ytoP (Putative aminopeptidase YtoP), Bacillus subtilis

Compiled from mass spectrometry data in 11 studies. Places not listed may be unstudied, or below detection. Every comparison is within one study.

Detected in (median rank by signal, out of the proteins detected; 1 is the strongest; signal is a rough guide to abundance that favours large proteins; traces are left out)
* pellicle biofilm  no. 630 of 2500 (1 study)
* cultured cells  no. 650 of 1700 (7 studies, 360 to 940)
* spores  no. 650 of 1500 (2 studies, 610 to 680)

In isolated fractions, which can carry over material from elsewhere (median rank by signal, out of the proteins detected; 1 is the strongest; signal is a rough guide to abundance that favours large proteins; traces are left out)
* cultured cells, soluble fraction  no. 440 of 1700 (1 study)

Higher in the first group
* 3% ethanol (60 min) vs untreated [Bacillus subtilis PY79 wild-type cells]: 2.2-fold (n=3)
* 3% ethanol (60 min) vs untreated, in stressosome deletion strain [Bacillus subtilis PY79 cells with clean deletion of rsbRA-rsbS and all other stressosome components]: 1.9-fold (n=3)
* 3% ethanol (60 min) vs untreated, in rsbRA/rsbS stop-codon strain [Bacillus subtilis PY79 cells with stop codons in rsbRA and rsbS and deletion of other stressosome components]: 1.7-fold (n=3)

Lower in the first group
* 1 mM diamide for 1 h vs untreated control [cytosolic proteins of Bacillus subtilis 168 trp+ grown in Belitsky minimal medium]: 5.9-fold (n=3)